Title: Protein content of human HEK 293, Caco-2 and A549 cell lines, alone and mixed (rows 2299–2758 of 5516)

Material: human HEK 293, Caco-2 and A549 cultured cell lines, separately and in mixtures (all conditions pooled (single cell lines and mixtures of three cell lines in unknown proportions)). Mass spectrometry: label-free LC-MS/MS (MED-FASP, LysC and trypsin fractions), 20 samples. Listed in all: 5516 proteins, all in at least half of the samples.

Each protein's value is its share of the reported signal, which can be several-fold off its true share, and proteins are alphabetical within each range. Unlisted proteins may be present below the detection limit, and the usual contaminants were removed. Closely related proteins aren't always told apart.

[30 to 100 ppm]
{"gene": "AAMP", "accession": "Q13685"}
{"gene": "AASDHPPT", "accession": "Q9NRN7"}
{"gene": "ABCB7", "accession": "O75027"}
{"gene": "ABCC2", "accession": "Q92887"}
{"gene": "ABCC3", "accession": "O15438"}
{"gene": "ABCF3", "accession": "Q9NUQ8"}
{"gene": "ABHD12", "accession": "Q8N2K0"}
{"gene": "ABHD16A", "accession": "O95870"}
{"gene": "ABI1", "accession": "Q8IZP0"}
{"gene": "ACAD11", "accession": "Q709F0"}
{"gene": "ACSF3", "accession": "Q4G176"}
{"gene": "ACSS2", "accession": "Q9NR19"}
{"gene": "AFDN", "accession": "P55196"}
{"gene": "AKAP9", "accession": "Q99996"}
{"gene": "ALCAM", "accession": "Q13740"}
{"gene": "ALDH1A2", "accession": "O94788"}
{"gene": "ALG1", "accession": "Q9BT22"}
{"gene": "ALG8", "accession": "Q9BVK2"}
{"gene": "ALKBH5", "accession": "Q6P6C2"}
{"gene": "AMFR", "accession": "Q9UKV5"}
{"gene": "AMPD2", "accession": "Q01433"}
{"gene": "ANAPC5", "accession": "Q9UJX4"}
{"gene": "AP3S1", "accession": "Q92572"}
{"gene": "APOBEC3B", "accession": "Q9UH17"}
{"gene": "APP", "accession": "P05067"}
{"gene": "APPL2", "accession": "Q8NEU8"}
{"gene": "ARHGEF1", "accession": "Q92888"}
{"gene": "ARID2", "accession": "Q68CP9"}
{"gene": "ARIH1", "accession": "Q9Y4X5"}
{"gene": "ARMCX3", "accession": "Q9UH62"}
{"gene": "ARMT1", "accession": "Q9H993"}
{"gene": "ARRB1", "accession": "P49407"}
{"gene": "ATAD2", "accession": "Q6PL18"}
{"gene": "ATOX1", "accession": "O00244"}
{"gene": "ATP6AP1", "accession": "Q15904"}
{"gene": "ATP6V1G1", "accession": "O75348"}
{"gene": "ATPAF1", "accession": "Q5TC12"}
{"gene": "ATXN2", "accession": "Q99700"}
{"gene": "AURKA", "accession": "O14965"}
{"gene": "B3GAT3", "accession": "O94766"}
{"gene": "BAG3", "accession": "O95817"}
{"gene": "BCAS2", "accession": "O75934"}
{"gene": "BCCIP", "accession": "Q9P287"}
{"gene": "BCL2L1", "accession": "Q07817"}
{"gene": "BPTF", "accession": "Q12830"}
{"gene": "BRAT1", "accession": "Q6PJG6"}
{"gene": "BRD4", "accession": "O60885"}
{"gene": "BTAF1", "accession": "O14981"}
{"gene": "C2orf72", "accession": "A6NCS6"}
{"gene": "CAB39", "accession": "Q9Y376"}
{"gene": "CALCOCO2", "accession": "Q13137"}
{"gene": "CARMIL1", "accession": "Q5VZK9"}
{"gene": "CBR3", "accession": "O75828"}
{"gene": "CBR4", "accession": "Q8N4T8"}
{"gene": "CCNB1", "accession": "P14635"}
{"gene": "CCNK", "accession": "O75909"}
{"gene": "CCNL1", "accession": "Q9UK58"}
{"gene": "CD151", "accession": "P48509"}
{"gene": "CD44", "accession": "P16070"}
{"gene": "CD46", "accession": "P15529"}
{"gene": "CD55", "accession": "P08174"}
{"gene": "CD59", "accession": "P13987"}
{"gene": "CD63", "accession": "P08962"}
{"gene": "CD99", "accession": "P14209"}
{"gene": "CDC123", "accession": "O75794"}
{"gene": "CDC16", "accession": "Q13042"}
{"gene": "CDC42BPB", "accession": "Q9Y5S2"}
{"gene": "CDK6", "accession": "Q00534"}
{"gene": "CHCHD2/CHCHD2P9", "accession": "Q9Y6H1"}
{"gene": "CIT", "accession": "O14578"}
{"gene": "CLNS1A", "accession": "P54105"}
{"gene": "CLU", "accession": "P10909"}
{"gene": "CNNM3", "accession": "Q8NE01"}
{"gene": "COG6", "accession": "Q9Y2V7"}
{"gene": "COMMD3", "accession": "Q9UBI1"}
{"gene": "COMMD9", "accession": "Q9P000"}
{"gene": "COMTD1", "accession": "Q86VU5"}
{"gene": "COPS7A", "accession": "Q9UBW8"}
{"gene": "COPZ1", "accession": "P61923"}
{"gene": "COQ5", "accession": "Q5HYK3"}
{"gene": "COX6B1", "accession": "P14854"}
{"gene": "COX7C", "accession": "P15954"}
{"gene": "CPT1A", "accession": "P50416"}
{"gene": "CTSZ", "accession": "Q9UBR2"}
{"gene": "CUTC", "accession": "Q9NTM9"}
{"gene": "CWC15", "accession": "Q9P013"}
{"gene": "CYB5R1", "accession": "Q9UHQ9"}
{"gene": "CYBA", "accession": "P13498"}
{"gene": "CYP20A1", "accession": "Q6UW02"}
{"gene": "DCAF13", "accession": "Q9NV06"}
{"gene": "DCTN3", "accession": "O75935"}
{"gene": "DDX20", "accession": "Q9UHI6"}
{"gene": "DDX49", "accession": "Q9Y6V7"}
{"gene": "DDX52", "accession": "Q9Y2R4"}
{"gene": "DDX56", "accession": "Q9NY93"}
{"gene": "DENR", "accession": "O43583"}
{"gene": "DHFR", "accession": "P00374"}
{"gene": "DHX37", "accession": "Q8IY37"}
{"gene": "DHX57", "accession": "Q6P158"}
{"gene": "DIMT1", "accession": "Q9UNQ2"}
{"gene": "DNAJC2", "accession": "Q99543"}
{"gene": "DNTTIP2", "accession": "Q5QJE6"}
{"gene": "DPP9", "accession": "Q86TI2"}
{"gene": "DPY30", "accession": "Q9C005"}
{"gene": "DRAP1", "accession": "Q14919"}
{"gene": "DUSP23", "accession": "Q9BVJ7"}
{"gene": "DYNLRB1", "accession": "Q9NP97"}
{"gene": "EFL1", "accession": "Q7Z2Z2"}
{"gene": "ELOVL5", "accession": "Q9NYP7"}
{"gene": "ELP3", "accession": "Q9H9T3"}
{"gene": "EMC3", "accession": "Q9P0I2"}
{"gene": "ENDOD1", "accession": "O94919"}
{"gene": "ENY2", "accession": "Q9NPA8"}
{"gene": "EPB41", "accession": "P11171"}
{"gene": "EPB41L4B", "accession": "Q9H329"}
{"gene": "EPHA2", "accession": "P29317"}
{"gene": "EPN1", "accession": "Q9Y6I3"}
{"gene": "EPS15L1", "accession": "Q9UBC2"}
{"gene": "ERAP1", "accession": "Q9NZ08"}
{"gene": "ERCC2", "accession": "P18074"}
{"gene": "ERGIC3", "accession": "Q9Y282"}
{"gene": "ERLIN2", "accession": "O94905"}
{"gene": "EXOC1", "accession": "Q9NV70"}
{"gene": "EXOC3", "accession": "O60645"}
{"gene": "F11R", "accession": "Q9Y624"}
{"gene": "FABP1", "accession": "P07148"}
{"gene": "FADD", "accession": "Q13158"}
{"gene": "FADS1", "accession": "O60427"}
{"gene": "FAH", "accession": "P16930"}
{"gene": "FAM107B", "accession": "Q9H098"}
{"gene": "FAM3C", "accession": "Q92520"}
{"gene": "FAM83B", "accession": "Q5T0W9"}
{"gene": "FBXO2", "accession": "Q9UK22"}
{"gene": "FBXO22", "accession": "Q8NEZ5"}
{"gene": "FBXO7", "accession": "Q9Y3I1"}
{"gene": "FKBP9", "accession": "O95302"}
{"gene": "FLAD1", "accession": "Q8NFF5"}
{"gene": "FMR1", "accession": "Q06787"}
{"gene": "FN3KRP", "accession": "Q9HA64"}
{"gene": "FOXK1", "accession": "P85037"}
{"gene": "FOXRED1", "accession": "Q96CU9"}
{"gene": "GALM", "accession": "Q96C23"}
{"gene": "GALNT2", "accession": "Q10471"}
{"gene": "GALNT7", "accession": "Q86SF2"}
{"gene": "GATAD2A", "accession": "Q86YP4"}
{"gene": "GATAD2B", "accession": "Q8WXI9"}
{"gene": "GBE1", "accession": "Q04446"}
{"gene": "GCSH", "accession": "P23434"}
{"gene": "GGCX", "accession": "P38435"}
{"gene": "GGT1/GGT3P/GGT2P", "accession": "P19440"}
{"gene": "GID8", "accession": "Q9NWU2"}
{"gene": "GLMN", "accession": "Q92990"}
{"gene": "GMPPB", "accession": "Q9Y5P6"}
{"gene": "GMPR2", "accession": "Q9P2T1"}
{"gene": "GOLIM4", "accession": "O00461"}
{"gene": "GOLT1B", "accession": "Q9Y3E0"}
{"gene": "GOPC", "accession": "Q9HD26"}
{"gene": "GPKOW", "accession": "Q92917"}
{"gene": "GPR89A/GPR89B", "accession": "B7ZAQ6"}
{"gene": "GRB2", "accession": "P62993"}
{"gene": "GTPBP3", "accession": "Q969Y2"}
{"gene": "GTPBP6", "accession": "O43824"}
{"gene": "HARS2", "accession": "P49590"}
{"gene": "HBS1L", "accession": "Q9Y450"}
{"gene": "HCCS", "accession": "P53701"}
{"gene": "HEATR5A", "accession": "Q86XA9"}
{"gene": "HEBP2", "accession": "Q9Y5Z4"}
{"gene": "HECTD4", "accession": "Q9Y4D8"}
{"gene": "HINT2", "accession": "Q9BX68"}
{"gene": "HLTF", "accession": "Q14527"}
{"gene": "HMG20A", "accession": "Q9NP66"}
{"gene": "HMGA2", "accession": "P52926"}
{"gene": "HNRNPH2", "accession": "P55795"}
{"gene": "HNRNPLL", "accession": "Q8WVV9"}
{"gene": "HSD17B7", "accession": "P56937"}
{"gene": "IDH3G", "accession": "P51553"}
{"gene": "IER3IP1", "accession": "Q9Y5U9"}
{"gene": "IGSF3", "accession": "O75054"}
{"gene": "ILKAP", "accession": "Q9H0C8"}
{"gene": "IRF3", "accession": "Q14653"}
{"gene": "ISOC2", "accession": "Q96AB3"}
{"gene": "ITGB5", "accession": "P18084"}
{"gene": "ITPR2", "accession": "Q14571"}
{"gene": "JPT2", "accession": "Q9H910"}
{"gene": "KDM2A", "accession": "Q9Y2K7"}
{"gene": "KIAA2013", "accession": "Q8IYS2"}
{"gene": "KIF2A", "accession": "O00139"}
{"gene": "KIF2C", "accession": "Q99661"}
{"gene": "KPNA1", "accession": "P52294"}
{"gene": "KRAS", "accession": "P01116"}
{"gene": "LAMP2", "accession": "P13473"}
{"gene": "LAMTOR3", "accession": "Q9UHA4"}
{"gene": "LARP4B", "accession": "Q92615"}
{"gene": "LCLAT1", "accession": "Q6UWP7"}
{"gene": "LEO1", "accession": "Q8WVC0"}
{"gene": "LGALSL", "accession": "Q3ZCW2"}
{"gene": "LIMS1", "accession": "P48059"}
{"gene": "LMAN2L", "accession": "Q9H0V9"}
{"gene": "LMF2", "accession": "Q9BU23"}
{"gene": "LMO7", "accession": "Q8WWI1"}
{"gene": "LPP", "accession": "Q93052"}
{"gene": "LRP1", "accession": "Q07954"}
{"gene": "LRRC1", "accession": "Q9BTT6"}
{"gene": "LRRC40", "accession": "Q9H9A6"}
{"gene": "LSG1", "accession": "Q9H089"}
{"gene": "LSM1", "accession": "O15116"}
{"gene": "LSM12", "accession": "Q3MHD2"}
{"gene": "LSM4", "accession": "Q9Y4Z0"}
{"gene": "LSM7", "accession": "Q9UK45"}
{"gene": "LUC7L", "accession": "Q9NQ29"}
{"gene": "LYPLA1", "accession": "O75608"}
{"gene": "LYPLAL1", "accession": "Q5VWZ2"}
{"gene": "M6PR", "accession": "P20645"}
{"gene": "MAD1L1", "accession": "Q9Y6D9"}
{"gene": "MAN2A1", "accession": "Q16706"}
{"gene": "MAN2C1", "accession": "Q9NTJ4"}
{"gene": "MAP1S", "accession": "Q66K74"}
{"gene": "MAP4K4", "accession": "O95819"}
{"gene": "MAPK14", "accession": "Q16539"}
{"gene": "MARCHF5", "accession": "Q9NX47"}
{"gene": "MEAK7", "accession": "Q6P9B6"}
{"gene": "MED23", "accession": "Q9ULK4"}
{"gene": "METTL13", "accession": "Q8N6R0"}
{"gene": "MFSD10", "accession": "Q14728"}
{"gene": "MGST3", "accession": "O14880"}
{"gene": "MORF4L1", "accession": "Q9UBU8"}
{"gene": "MOSPD2", "accession": "Q8NHP6"}
{"gene": "MPC2", "accession": "O95563"}
{"gene": "MPG", "accession": "P29372"}
{"gene": "MPI", "accession": "P34949"}
{"gene": "MRPL10", "accession": "Q7Z7H8"}
{"gene": "MRPL22", "accession": "Q9NWU5"}
{"gene": "MRPL48", "accession": "Q96GC5"}
{"gene": "MRPS35", "accession": "P82673"}
{"gene": "MRPS5", "accession": "P82675"}
{"gene": "MT-ND4", "accession": "P03905"}
{"gene": "MTAP", "accession": "Q13126"}
{"gene": "MTARC2", "accession": "Q969Z3"}
{"gene": "MTPN", "accession": "P58546"}
{"gene": "MVK", "accession": "Q03426"}
{"gene": "MYLK", "accession": "Q15746"}
{"gene": "MYO5A", "accession": "Q9Y4I1"}
{"gene": "NADSYN1", "accession": "Q6IA69"}
{"gene": "NAGK", "accession": "Q9UJ70"}
{"gene": "NAPG", "accession": "Q99747"}
{"gene": "NBAS", "accession": "A2RRP1"}
{"gene": "NCAPD3", "accession": "P42695"}
{"gene": "NDRG3", "accession": "Q9UGV2"}
{"gene": "NDUFA12", "accession": "Q9UI09"}
{"gene": "NDUFA2", "accession": "O43678"}
{"gene": "NDUFA6", "accession": "P56556"}
{"gene": "NDUFA7", "accession": "O95182"}
{"gene": "NDUFAB1", "accession": "O14561"}
{"gene": "NDUFB8", "accession": "O95169"}
{"gene": "NDUFB9", "accession": "Q9Y6M9"}
{"gene": "NELFCD", "accession": "Q8IXH7"}
{"gene": "NEMF", "accession": "O60524"}
{"gene": "NENF", "accession": "Q9UMX5"}
{"gene": "NFU1", "accession": "Q9UMS0"}
{"gene": "NGDN", "accession": "Q8NEJ9"}
{"gene": "NHLRC2", "accession": "Q8NBF2"}
{"gene": "NHP2", "accession": "Q9NX24"}
{"gene": "NIF3L1", "accession": "Q9GZT8"}
{"gene": "NIPBL", "accession": "Q6KC79"}
{"gene": "NIPSNAP3A", "accession": "Q9UFN0"}
{"gene": "NKRF", "accession": "O15226"}
{"gene": "NMD3", "accession": "Q96D46"}
{"gene": "NME3", "accession": "Q13232"}
{"gene": "NOB1", "accession": "Q9ULX3"}
{"gene": "NOL10", "accession": "Q9BSC4"}
{"gene": "NOL7", "accession": "Q9UMY1"}
{"gene": "NOP16", "accession": "Q9Y3C1"}
{"gene": "NPTN", "accession": "Q9Y639"}
{"gene": "NR2F2", "accession": "P24468"}
{"gene": "NRM", "accession": "Q8IXM6"}
{"gene": "NSUN5", "accession": "Q96P11"}
{"gene": "NUBP2", "accession": "Q9Y5Y2"}
{"gene": "NUDT1", "accession": "P36639"}
{"gene": "NUDT16", "accession": "Q96DE0"}
{"gene": "NUFIP2", "accession": "Q7Z417"}
{"gene": "NUP37", "accession": "Q8NFH4"}
{"gene": "NUP50", "accession": "Q9UKX7"}
{"gene": "NUP58", "accession": "Q9BVL2"}
{"gene": "OCLN", "accession": "Q16625"}
{"gene": "OGFOD1", "accession": "Q8N543"}
{"gene": "ORC3", "accession": "Q9UBD5"}
{"gene": "ORC4", "accession": "O43929"}
{"gene": "ORC5", "accession": "O43913"}
{"gene": "OSTC", "accession": "Q9NRP0"}
{"gene": "P3H1", "accession": "Q32P28"}
{"gene": "P3H3", "accession": "Q8IVL6"}
{"gene": "PAAF1", "accession": "Q9BRP4"}
{"gene": "PARN", "accession": "O95453"}
{"gene": "PCID2", "accession": "Q5JVF3"}
{"gene": "PCM1", "accession": "Q15154"}
{"gene": "PDCL3", "accession": "Q9H2J4"}
{"gene": "PDHX", "accession": "O00330"}
{"gene": "PDIA5", "accession": "Q14554"}
{"gene": "PDPR", "accession": "Q8NCN5"}
{"gene": "PDS5B", "accession": "Q9NTI5"}
{"gene": "PDZK1/PDZK1P1", "accession": "Q5T2W1"}
{"gene": "PHF5A", "accession": "Q7RTV0"}
{"gene": "PHF6", "accession": "Q8IWS0"}
{"gene": "PHKA2", "accession": "P46019"}
{"gene": "PHKB", "accession": "Q93100"}
{"gene": "PI4K2A", "accession": "Q9BTU6"}
{"gene": "PI4KA", "accession": "P42356"}
{"gene": "PIEZO1", "accession": "Q92508"}
{"gene": "PIN4", "accession": "Q9Y237"}
{"gene": "PITHD1", "accession": "Q9GZP4"}
{"gene": "PLBD2", "accession": "Q8NHP8"}
{"gene": "PLCB3", "accession": "Q01970"}
{"gene": "PLIN2", "accession": "Q99541"}
{"gene": "PLPBP", "accession": "O94903"}
{"gene": "PLSCR1", "accession": "O15162"}
{"gene": "POLE", "accession": "Q07864"}
{"gene": "POLR1A", "accession": "O95602"}
{"gene": "POLR1B", "accession": "Q9H9Y6"}
{"gene": "POLR1E", "accession": "Q9GZS1"}
{"gene": "PPFIBP1", "accession": "Q86W92"}
{"gene": "PPP1R14B", "accession": "Q96C90"}
{"gene": "PPP1R2/PPP1R2B", "accession": "P41236"}
{"gene": "PPP1R8", "accession": "Q12972"}
{"gene": "PPP2R1B", "accession": "P30154"}
{"gene": "PPP4R2", "accession": "Q9NY27"}
{"gene": "PPP6R1", "accession": "Q9UPN7"}
{"gene": "PPWD1", "accession": "Q96BP3"}
{"gene": "PRAF2", "accession": "O60831"}
{"gene": "PRIM1", "accession": "P49642"}
{"gene": "PRKAA1", "accession": "Q13131"}
{"gene": "PRPF3", "accession": "O43395"}
{"gene": "PRPF38A", "accession": "Q8NAV1"}
{"gene": "PRPS2", "accession": "P11908"}
{"gene": "PSEN1", "accession": "P49768"}
{"gene": "PSME3IP1", "accession": "Q9GZU8"}
{"gene": "PTPMT1", "accession": "Q8WUK0"}
{"gene": "PTPRF", "accession": "P10586"}
{"gene": "PUM1", "accession": "Q14671"}
{"gene": "PYCR3", "accession": "Q53H96"}
{"gene": "PYM1", "accession": "Q9BRP8"}
{"gene": "QPCTL", "accession": "Q9NXS2"}
{"gene": "RAB3GAP1", "accession": "Q15042"}
{"gene": "RAB4A", "accession": "P20338"}
{"gene": "RAI14", "accession": "Q9P0K7"}
{"gene": "RANBP3", "accession": "Q9H6Z4"}
{"gene": "RAP2B", "accession": "P61225"}
{"gene": "RBM10", "accession": "P98175"}
{"gene": "RCE1", "accession": "Q9Y256"}
{"gene": "RCL1", "accession": "Q9Y2P8"}
{"gene": "RELCH", "accession": "Q9P260"}
{"gene": "REPS1", "accession": "Q96D71"}
{"gene": "RETREG2", "accession": "Q8NC44"}
{"gene": "RHEB", "accession": "Q15382"}
{"gene": "RHOC", "accession": "P08134"}
{"gene": "RHOG", "accession": "P84095"}
{"gene": "RIC8A", "accession": "Q9NPQ8"}
{"gene": "RIOX1", "accession": "Q9H6W3"}
{"gene": "RMDN1", "accession": "Q96DB5"}
{"gene": "RMDN3", "accession": "Q96TC7"}
{"gene": "RNF40", "accession": "O75150"}
{"gene": "ROCK1", "accession": "Q13464"}
{"gene": "RPA3", "accession": "P35244"}
{"gene": "RPL37", "accession": "P61927"}
{"gene": "RPL39P5/RPL39", "accession": "Q59GN2"}
{"gene": "RPL3L", "accession": "Q92901"}
{"gene": "RPP38", "accession": "P78345"}
{"gene": "RTF1", "accession": "Q92541"}
{"gene": "RUFY1", "accession": "Q96T51"}
{"gene": "S100A16", "accession": "Q96FQ6"}
{"gene": "SARM1", "accession": "Q6SZW1"}
{"gene": "SCAF11", "accession": "Q99590"}
{"gene": "SCAMP1", "accession": "O15126"}
{"gene": "SCAMP3", "accession": "O14828"}
{"gene": "SCO1", "accession": "O75880"}
{"gene": "SDF4", "accession": "Q9BRK5"}
{"gene": "SEC61G", "accession": "P60059"}
{"gene": "SEC62", "accession": "Q99442"}
{"gene": "SF3B5", "accession": "Q9BWJ5"}
{"gene": "SGTA", "accession": "O43765"}
{"gene": "SH3GL1", "accession": "Q99961"}
{"gene": "SLC25A4", "accession": "P12235"}
{"gene": "SLC26A2", "accession": "P50443"}
{"gene": "SLC30A7", "accession": "Q8NEW0"}
{"gene": "SLC35A4", "accession": "L0R6Q1"}
{"gene": "SLC37A4", "accession": "O43826"}
{"gene": "SLC38A1", "accession": "Q9H2H9"}
{"gene": "SLC39A14", "accession": "Q15043"}
{"gene": "SLC44A1", "accession": "Q8WWI5"}
{"gene": "SLC4A7", "accession": "Q9Y6M7"}
{"gene": "SLC5A6", "accession": "Q9Y289"}
{"gene": "SLC7A1", "accession": "P30825"}
{"gene": "SMAD2", "accession": "Q15796"}
{"gene": "SMARCA1", "accession": "P28370"}
{"gene": "SMG1", "accession": "Q96Q15"}
{"gene": "SNAP23", "accession": "O00161"}
{"gene": "SOAT1", "accession": "P35610"}
{"gene": "SORT1", "accession": "Q99523"}
{"gene": "SPTLC2", "accession": "O15270"}
{"gene": "SQSTM1", "accession": "Q13501"}
{"gene": "SRSF11", "accession": "Q05519"}
{"gene": "STAM", "accession": "Q92783"}
{"gene": "STK24", "accession": "Q9Y6E0"}
{"gene": "SULT1A1/SULT1A2", "accession": "P50225"}
{"gene": "SURF6", "accession": "O75683"}
{"gene": "TAP2", "accession": "Q03519"}
{"gene": "TBC1D15", "accession": "Q8TC07"}
{"gene": "TBC1D9B", "accession": "Q66K14"}
{"gene": "TBL1XR1", "accession": "Q9BZK7"}
{"gene": "THOC5", "accession": "Q13769"}
{"gene": "THOC6", "accession": "Q86W42"}
{"gene": "THUMPD1", "accession": "Q9NXG2"}
{"gene": "TIGAR", "accession": "Q9NQ88"}
{"gene": "TIMELESS", "accession": "Q9UNS1"}
{"gene": "TLN2", "accession": "Q9Y4G6"}
{"gene": "TMED1", "accession": "Q13445"}
{"gene": "TMEM245", "accession": "Q9H330"}
{"gene": "TMEM263", "accession": "Q8WUH6"}
{"gene": "TMEM41B", "accession": "Q5BJD5"}
{"gene": "TMEM65", "accession": "Q6PI78"}
{"gene": "TMEM70", "accession": "Q9BUB7"}
{"gene": "TMX2", "accession": "Q9Y320"}
{"gene": "TNPO2", "accession": "O14787"}
{"gene": "TOMM34", "accession": "Q15785"}
{"gene": "TP53I3", "accession": "Q53FA7"}
{"gene": "TPM2", "accession": "P07951"}
{"gene": "TPX2", "accession": "Q9ULW0"}
{"gene": "TRMT6", "accession": "Q9UJA5"}
{"gene": "TSPAN3", "accession": "O60637"}
{"gene": "TTC27", "accession": "Q6P3X3"}
{"gene": "TUBGCP3", "accession": "Q96CW5"}
{"gene": "UACA", "accession": "Q9BZF9"}
{"gene": "UBE2K", "accession": "P61086"}
{"gene": "UBE2T", "accession": "Q9NPD8"}
{"gene": "UBE2Z", "accession": "Q9H832"}
{"gene": "UBE3C", "accession": "Q15386"}
{"gene": "UBR1", "accession": "Q8IWV7"}
{"gene": "UBR5", "accession": "O95071"}
{"gene": "UBXN7", "accession": "O94888"}
{"gene": "UFC1", "accession": "Q9Y3C8"}
{"gene": "UFSP2", "accession": "Q9NUQ7"}
{"gene": "UHRF1", "accession": "Q96T88"}
{"gene": "UPF2", "accession": "Q9HAU5"}
{"gene": "UQCR10", "accession": "Q9UDW1"}
{"gene": "URB2", "accession": "Q14146"}
{"gene": "UTP3", "accession": "Q9NQZ2"}
{"gene": "VAC14", "accession": "Q08AM6"}
{"gene": "VIRMA", "accession": "Q69YN4"}
{"gene": "VPS18", "accession": "Q9P253"}
{"gene": "VPS28", "accession": "Q9UK41"}
{"gene": "VPS33B", "accession": "Q9H267"}
{"gene": "VRK1", "accession": "Q99986"}
{"gene": "WAPL", "accession": "Q7Z5K2"}
{"gene": "WDHD1", "accession": "O75717"}
{"gene": "WDR46", "accession": "O15213"}
{"gene": "WNK1", "accession": "Q9H4A3"}
{"gene": "YIF1B", "accession": "Q5BJH7"}
{"gene": "YME1L1", "accession": "Q96TA2"}
{"gene": "ZNF638", "accession": "Q14966"}
{"gene": "ZYX", "accession": "Q15942"}
{"gene": "ZZEF1", "accession": "O43149"}